== TG 16:0_20:4_20:4 ==

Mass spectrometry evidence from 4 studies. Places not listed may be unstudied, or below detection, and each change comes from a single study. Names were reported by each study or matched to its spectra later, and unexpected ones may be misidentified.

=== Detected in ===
whole organism (Caenorhabditis elegans); 1 study
blood plasma (Homo sapiens); 1 study
dorsolateral prefrontal cortex (Homo sapiens); 1 study
bone marrow-derived macrophages (Mus musculus); 1 study

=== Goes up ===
bone marrow-derived macrophages from mice; LPS plus IFNγ vs untreated: 2.3x (n=4)
whole Caenorhabditis elegans worms fed RNAi bacteria; day 12 vs day 2 of adulthood, control RNAi: 2.4x (n=5)